ctaB Protoheme IX farnesyltransferase, Staphylococcus aureus

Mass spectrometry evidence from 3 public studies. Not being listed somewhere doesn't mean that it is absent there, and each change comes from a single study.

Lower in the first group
  S. aureus Newman cultured in TSB | crizotinib (0.5x MIC, 1 h) vs untreated | 2x (n=3)
  Staphylococcus aureus USA300 JE2 strains grown in Mueller-Hinton broth | monensin-resistant mutant 2 vs susceptible parent strain | 1.7x (n=2)
  Staphylococcus aureus USA300 JE2 strains grown in Mueller-Hinton broth | monensin-resistant mutant 4 vs susceptible parent strain | 1.3x (n=2)
  cells of Staphylococcus aureus USA300 LAC grown in TSB | 6 h vs 3 h of growth | 2.8x (n=4)
  cells of Staphylococcus aureus USA300 LAC grown in TSB | 16 h vs 3 h of growth | 5.5x (n=4)